# KERA LRRNT domain-containing protein in Cavia porcellus

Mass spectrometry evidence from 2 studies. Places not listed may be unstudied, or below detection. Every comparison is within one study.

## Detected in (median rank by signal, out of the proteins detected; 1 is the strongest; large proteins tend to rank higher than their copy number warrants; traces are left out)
  sclera — #340 of 6100 (1 study)
  cochlea — #770 of 1300 (1 study)
  choroid — #2800 of 6700 (1 study)